Hordeum vulgare A0A287HUJ1 Uncharacterized protein

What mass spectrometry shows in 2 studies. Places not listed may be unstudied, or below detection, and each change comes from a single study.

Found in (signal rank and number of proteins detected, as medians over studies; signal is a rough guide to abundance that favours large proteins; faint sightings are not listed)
root	rank 320 of 1900 (1 study)
shoot	rank 710 of 1800 (1 study)
root tip	rank 1800 of 3900 (1 study)

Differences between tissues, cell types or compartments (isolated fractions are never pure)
shoot vs root, untreated — Hordeum vulgare — 2.2-fold lower (n=3)